RPC82, DNA-directed RNA polymerase III subunit RPC3, Candida albicans

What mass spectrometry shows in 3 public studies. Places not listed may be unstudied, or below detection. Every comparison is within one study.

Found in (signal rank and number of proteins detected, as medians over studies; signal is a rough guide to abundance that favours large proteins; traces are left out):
cultured cells: #1500 of 3800 (2 studies, 1400 to 1600)
bone marrow-derived macrophages (Mus musculus with Candida albicans): #6400 of 9300 (1 study)

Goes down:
Candida albicans SC5314 cells | Lee medium vs YNB minimal medium | 2.7× (n=4)